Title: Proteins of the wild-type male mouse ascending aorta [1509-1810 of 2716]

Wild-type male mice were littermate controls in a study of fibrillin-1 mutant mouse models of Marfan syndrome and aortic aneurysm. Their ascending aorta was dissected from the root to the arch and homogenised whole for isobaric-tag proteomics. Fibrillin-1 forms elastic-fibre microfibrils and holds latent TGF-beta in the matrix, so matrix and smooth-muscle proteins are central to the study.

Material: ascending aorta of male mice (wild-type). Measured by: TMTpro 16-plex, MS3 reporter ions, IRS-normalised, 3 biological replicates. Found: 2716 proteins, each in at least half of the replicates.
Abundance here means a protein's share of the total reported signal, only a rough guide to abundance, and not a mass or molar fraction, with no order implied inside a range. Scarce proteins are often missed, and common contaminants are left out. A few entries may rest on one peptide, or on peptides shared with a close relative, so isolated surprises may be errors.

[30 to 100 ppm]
- Acin1, Apoptotic chromatin condensation inducer in the nucleus
- Actr10, Actin-related protein 10
- Adamtsl5, ADAMTS-like 5
- Akap8, A-kinase anchor protein 8
- Akr1b10, Aldo-keto reductase family 1, member B10 (aldose reductase)
- Akr1e2, 1,5-anhydro-D-fructose reductase
- Ano1, Anoctamin-1
- Anp32e, Acidic leucine-rich nuclear phosphoprotein 32 family member E
- Arhgef12, Rho guanine nucleotide exchange factor 12
- Atg7, Ubiquitin-like modifier-activating enzyme ATG7
- Atp5me, ATP synthase F(0) complex subunit e, mitochondrial
- Atp6v1b2, V-type proton ATPase subunit B, brain isoform
- Atp6v1c1, V-type proton ATPase subunit C 1
- Atp6v1e1, V-type proton ATPase subunit E 1
- Avil, Advillin
- Axl, Tyrosine-protein kinase receptor UFO
- Caprin1, Caprin-1
- Cd2ap, CD2-associated protein
- Cenpv, Centromere protein V
- Clptm1, Putative lipid scramblase CLPTM1
- Cnot1, CCR4-NOT transcription complex subunit 1
- Col5a3, Collagen type V alpha 3 chain
- Copg2, Coatomer subunit gamma-2
- Cox5b, Cytochrome c oxidase subunit 5B, mitochondrial
- Cryaa, Alpha-crystallin A chain
- Ctnna1, Catenin alpha-1
- Daam1, Disheveled-associated activator of morphogenesis 1
- Dbnl, Drebrin-like protein
- Dcps, m7GpppX diphosphatase
- Dip2c, Disco-interacting protein 2 homolog C
- Dlgap4, Disks large-associated protein 4
- Dnajc10, DnaJ homolog subfamily C member 10
- Dock1, Dedicator of cytokinesis protein 1
- Efr3a, Protein EFR3 homolog A
- Eif3f, Eukaryotic translation initiation factor 3 subunit F
- Erap1, Endoplasmic reticulum aminopeptidase 1
- Exoc1, Exocyst complex component 1
- Exoc4, Exocyst complex component 4
- Exoc8, Exocyst complex component 8
- Fabp3, Fatty acid-binding protein, heart
- Fkbp8, Peptidyl-prolyl cis-trans isomerase FKBP8
- Fry, Protein furry homolog
- Fryl, FRY-like transcription coactivator
- Fxr1, RNA-binding protein FXR1
- Gcdh, Glutaryl-CoA dehydrogenase, mitochondrial
- Gna11, Guanine nucleotide-binding protein subunit alpha-11
- Gp1bb, Platelet glycoprotein Ib beta chain
- Gsdma, Gasdermin-A
- Gsk3b, Glycogen synthase kinase-3 beta
- Gtpbp1, GTP-binding protein 1
- Gulp1, PTB domain-containing engulfment adapter protein 1
- H2-K1, H-2 class I histocompatibility antigen, K-B alpha chain
- Hibch, 3-hydroxyisobutyryl-CoA hydrolase, mitochondrial
- Hmgn3, High mobility group nucleosome-binding domain-containing protein 3
- Hspa1l, Heat shock 70 kDa protein 1-like
- Inpp4a, Inositol polyphosphate-4-phosphatase type I A
- Ipo9, Importin-9
- Irgm1, Immunity-related GTPase family M protein 1
- Jagn1, Protein jagunal homolog 1
- Kcnmb1, Calcium-activated potassium channel subunit beta-1
- Kctd10, BTB/POZ domain-containing adapter for CUL3-mediated RhoA degradation protein 3
- Khdrbs1, KH domain-containing, RNA-binding, signal transduction-associated protein 1
- Lmf2, Lipase maturation factor 2
- Lpcat3, Lysophospholipid acyltransferase 5
- Mbl1, Mannose-binding protein A
- Mmut, Methylmalonyl-CoA mutase, mitochondrial
- Mogs, Mannosyl-oligosaccharide glucosidase
- Mpv17, Mitochondrial inner membrane protein Mpv17
- Mtx1, Metaxin-1
- Myh6, Myosin-6
- Naga, Alpha-N-acetylgalactosaminidase
- Ndrg1, Protein NDRG1
- Nfic, Nuclear factor 1 C-type
- Nfix, Nuclear factor 1 X-type
- Nudc, Nuclear migration protein nudC
- P4ha1, Prolyl 4-hydroxylase subunit alpha-1
- Pef1, Peflin
- Pitpna, Phosphatidylinositol transfer protein alpha isoform
- Pkn2, Serine/threonine-protein kinase N2
- Plaa, Phospholipase A-2-activating protein
- Plpbp, Pyridoxal phosphate homeostasis protein
- Pofut2, GDP-fucose protein O-fucosyltransferase 2
- Ppfibp1, Liprin-beta-1
- Praf2, PRA1 family protein 2
- Prpsap1, Phosphoribosyl pyrophosphate synthase-associated protein 1
- Ptpra, Receptor-type tyrosine-protein phosphatase alpha
- Rab3gap2, Rab3 GTPase-activating protein non-catalytic subunit
- Rbbp7, Histone-binding protein RBBP7
- Rbpms, RNA-binding protein with multiple splicing
- Rhag, Ammonium transporter Rh type A
- Rhot1, Mitochondrial Rho GTPase 1
- Rpl37a, Large ribosomal subunit protein eL43
- Rps21, Small ribosomal subunit protein eS21
- Rps26, Small ribosomal subunit protein eS26
- Rptor, Regulatory-associated protein of mTOR
- Rrad, GTP-binding protein RAD
- Sdr39u1, Epimerase family protein SDR39U1
- Sec13, Protein SEC13 homolog
- Serbp1, SERPINE1 mRNA-binding protein 1
- Serpind1, Heparin cofactor 2
- Serpinf2, Alpha-2-antiplasmin
- Set, Protein SET
- Sf3a1, Splicing factor 3A subunit 1
- Shc1, SHC-transforming protein 1
- Snrpe, Small nuclear ribonucleoprotein E
- Srprb, Signal recognition particle receptor subunit beta
- Srsf7, Serine/arginine-rich splicing factor 7
- Stub1, E3 ubiquitin-protein ligase CHIP
- Stx7, Syntaxin-7
- Sugt1, Protein SGT1 homolog
- Synm, Synemin
- Tbcel, Tubulin-specific chaperone cofactor E-like protein
- Tesl1, Testin
- Tm9sf3, Transmembrane 9 superfamily member 3
- Tmtc3, Protein O-mannosyl-transferase TMTC3
- Tpm3, Tropomyosin alpha-3 chain
- Txnrd1, Thioredoxin reductase 1, cytoplasmic
- Ubqln2, Ubiquilin-2
- Ubtf, Nucleolar transcription factor 1
- Usp14, Ubiquitin carboxyl-terminal hydrolase 14
- Vcam1, Vascular cell adhesion protein 1
- Vps26b, Vacuolar protein sorting-associated protein 26B
- Wasf2, Actin-binding protein WASF2

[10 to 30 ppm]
- Abcb7, Iron-sulfur clusters transporter ABCB7, mitochondrial
- Acp2, Lysosomal acid phosphatase
- Acsf2, Medium-chain acyl-CoA ligase ACSF2, mitochondrial
- Adamtsl4, ADAMTS-like protein 4
- Add1, Alpha-adducin
- Agpat3, 1-acyl-sn-glycerol-3-phosphate acyltransferase gamma
- Aldh18a1, Delta-1-pyrroline-5-carboxylate synthase
- Alg5, Dolichyl-phosphate beta-glucosyltransferase
- Angptl2, Angiopoietin-related protein 2
- Api5, Apoptosis inhibitor 5
- Arf3, ADP-ribosylation factor 3
- Arfip1, Arfaptin-1
- Arhgef6, Rho guanine nucleotide exchange factor 6
- Arl1, ADP-ribosylation factor-like protein 1
- Arl3, ADP-ribosylation factor-like protein 3
- Asah1, Acid ceramidase
- Atl2, Atlastin-2
- Atp6v1a, V-type proton ATPase catalytic subunit A
- Atp6v1h, V-type proton ATPase subunit H
- Bag2, BAG family molecular chaperone regulator 2
- Bckdhb, 2-oxoisovalerate dehydrogenase subunit beta, mitochondrial
- Bckdk, Branched-chain alpha-ketoacid dehydrogenase kinase
- Blvrb, Flavin reductase (NADPH)
- Bmp3, Bone morphogenetic protein 3
- Bpnt2, Golgi-resident adenosine 3',5'-bisphosphate 3'-phosphatase
- C1qbp, Complement component 1 Q subcomponent-binding protein, mitochondrial
- Calm1, Calmodulin-1
- Card19, Caspase recruitment domain-containing protein 19
- Ccdc47, PAT complex subunit CCDC47
- Cdc23, Cell division cycle protein 23 homolog
- Ces2g, Carboxylic ester hydrolase
- Cfhr4, Complement factor H-related 4
- Cmas, N-acylneuraminate cytidylyltransferase
- Col4a4, Collagen alpha-4(IV) chain
- Cops3, COP9 signalosome complex subunit 3
- Coro6, Coronin-6
- Creld1, Protein disulfide isomerase Creld1
- Cryab, Alpha-crystallin B chain
- Csde1, Cold shock domain-containing protein E1
- Ctnnal1, Alpha-catulin
- Ctps1, CTP synthase 1
- Cul2, Cullin-2
- Cyba, Cytochrome b-245 light chain
- Dctn3, Dynactin subunit 3
- Dcxr, L-xylulose reductase
- Ddi2, Protein DDI1 homolog 2
- Diaph2, Protein diaphanous homolog 2
- Dnajb11, DnaJ homolog subfamily B member 11
- Drg2, Developmentally-regulated GTP-binding protein 2
- Emilin2, EMILIN-2
- Eps15l1, Epidermal growth factor receptor substrate 15-like 1
- F2, Prothrombin
- Fah, Fumarylacetoacetase
- Fat1, FAT atypical cadherin 1
- Filip1, Filamin-A-interacting protein 1
- Fmnl3, Formin-like protein 3
- Fmr1, Fragile X messenger ribonucleoprotein 1
- Fndc1, Fibronectin type III domain-containing 1
- Frmpd1, FERM and PDZ domain-containing protein 1
- Fubp1, Far upstream element-binding protein 1
- Galk1, Galactokinase
- Gas6, Growth arrest-specific protein 6
- Gbp2, Guanylate-binding protein 2
- Gmppb, Mannose-1-phosphate guanylyltransferase catalytic subunit beta
- Gnpda2, Glucosamine-6-phosphate deaminase 2
- Gpx7, Glutathione peroxidase 7
- Gsk3a, Glycogen synthase kinase-3 alpha
- Hacd3, Very-long-chain (3R)-3-hydroxyacyl-CoA dehydratase 3
- Hmox2, Heme oxygenase 2
- Hnrnpa0, Heterogeneous nuclear ribonucleoprotein A0
- Hnrnph1, Heterogeneous nuclear ribonucleoprotein H
- Hnrnph2, Heterogeneous nuclear ribonucleoprotein H2
- Hpcal1, Hippocalcin-like protein 1
- Hsdl1, Inactive hydroxysteroid dehydrogenase-like protein 1
- Hsdl2, Hydroxysteroid dehydrogenase-like protein 2
- Hspa12b, Heat shock 70 kDa protein 12B
- Hspb8, Heat shock protein beta-8
- Insr, Insulin receptor
- Islr, Immunoglobulin superfamily containing leucine-rich repeat protein
- Isy1, Pre-mRNA-splicing factor ISY1 homolog
- Itch, E3 ubiquitin-protein ligase Itchy
- Itsn1, Intersectin-1
- Limch1, LIM and calponin homology domains-containing protein 1
- Lman1, Protein ERGIC-53
- Ltbp2, Latent-transforming growth factor beta-binding protein 2
- Mapk14, Mitogen-activated protein kinase 14
- Mars1, Methionine--tRNA ligase, cytoplasmic
- Mcu, Calcium uniporter protein, mitochondrial
- Mgst1, Microsomal glutathione S-transferase 1
- Micos13, MICOS complex subunit MIC13
- Mpst, 3-mercaptopyruvate sulfurtransferase
- Mrc2, C-type mannose receptor 2
- Msra, Mitochondrial peptide methionine sulfoxide reductase
- Mtco1, Cytochrome c oxidase subunit 1
- Mtnd4, NADH-ubiquinone oxidoreductase chain 4
- Mtnd5, NADH-ubiquinone oxidoreductase chain 5
- Mtus2, Microtubule-associated tumor suppressor candidate 2 homolog
- Mup10, Major urinary protein 10
- Myo18a, Unconventional myosin-XVIIIa
- Nap1l4, Nucleosome assembly protein 1-like 4
- Napg, Gamma-soluble NSF attachment protein
- Ndufb5, NADH dehydrogenase [ubiquinone] 1 beta subcomplex subunit 5, mitochondrial
- Ndufb6, NADH dehydrogenase [ubiquinone] 1 beta subcomplex subunit 6
- Ndufs6, NADH dehydrogenase [ubiquinone] iron-sulfur protein 6, mitochondrial
- Ngef, Ephexin-1
- Nipsnap3b, Protein NipSnap homolog 3B
- Nop58, Nucleolar protein 58
- Ociad1, OCIA domain-containing protein 1
- Oplah, 5-oxoprolinase
- Ostf1, Osteoclast-stimulating factor 1
- Palm, Paralemmin-1
- Pdhx, Pyruvate dehydrogenase protein X component, mitochondrial
- Pdxk, Pyridoxal kinase
- Pgm3, Phosphoacetylglucosamine mutase
- Pgp, Glycerol-3-phosphate phosphatase
- Plcb3, 1-phosphatidylinositol 4,5-bisphosphate phosphodiesterase beta-3
- Plin3, Perilipin-3
- Plod1, Procollagen-lysine,2-oxoglutarate 5-dioxygenase 1
- Plscr3, Phospholipid scramblase 3
- Plvap, Plasmalemma vesicle-associated protein
- Pnp, Purine nucleoside phosphorylase
- Ppm1a, Protein phosphatase 1A
- Ppme1, Protein phosphatase methylesterase 1
- Ppp1r14a, Protein phosphatase 1 regulatory subunit 14A
- Ppp1r7, Protein phosphatase 1 regulatory subunit 7
- Ppp5c, Serine/threonine-protein phosphatase 5
- Ppt1, Palmitoyl-protein thioesterase 1
- Psap, Prosaposin
- Psma2, Proteasome subunit alpha type-2
- Psmd8, 26S proteasome non-ATPase regulatory subunit 8
- Ptbp2, Polypyrimidine tract-binding protein 2
- Ptpn1, Tyrosine-protein phosphatase non-receptor type 1
- Pxn, Paxillin
- Rab22a, Ras-related protein Rab-22A
- Rab27b, Ras-related protein Rab-27B
- Rae1, mRNA export factor
- Rbm25, RNA-binding protein 25
- Rbm39, RNA-binding protein 39
- Rcn2, Reticulocalbin-2
- Rftn2, Raftlin-2
- Rnase4, Ribonuclease 4
- Rnpep, Aminopeptidase B
- Rp2, Protein XRP2
- Rpl38, Large ribosomal subunit protein eL38
- S100a4, Protein S100-A4
- Sacs, Sacsin
- Sae1, SUMO-activating enzyme subunit 1
- Safb, Scaffold attachment factor B1
- Sec24b, Sec24-related gene family, member B (S. cerevisiae)
- Serping1, Plasma protease C1 inhibitor
- Setd3, Actin-histidine N-methyltransferase
- Sf1, Splicing factor 1
- Skp1, S-phase kinase-associated protein 1
- Slc3a2, Amino acid transporter heavy chain SLC3A2
- Smarcc2, SWI/SNF complex subunit SMARCC2
- Smarce1, SWI/SNF-related matrix-associated actin-dependent regulator of chromatin subfamily E member 1
- Snx5, Sorting nexin-5
- Srp54, Signal recognition particle subunit SRP54
- Ssr4, Translocon-associated protein subunit delta
- Stat5a, Signal transducer and activator of transcription 5A
- Stat6, Signal transducer and transcription activator 6
- Ston1, Stonin-1
- Sts, Steryl-sulfatase
- Stx4, Syntaxin-4
- Sub1, Activated RNA polymerase II transcriptional coactivator p15
- Tcea1, Transcription elongation factor A protein 1
- Thnsl2, Threonine synthase-like 2
- Thop1, Thimet oligopeptidase
- Tmx4, Thioredoxin-related transmembrane protein 4
- Tns3, Tensin-3
- Trnt1, CCA tRNA nucleotidyltransferase 1, mitochondrial
- Ttc7b, Tetratricopeptide repeat protein 7B
- Ube2m, NEDD8-conjugating enzyme Ubc12
- Ubxn4, UBX domain-containing protein 4
- Ufd1, Ubiquitin recognition factor in ER-associated degradation protein 1
- Vkorc1l1, Vitamin K epoxide reductase complex subunit 1-like protein 1
- Wars1, Tryptophan--tRNA ligase, cytoplasmic
- Wfs1, Wolframin
- Xpnpep1, Xaa-Pro aminopeptidase 1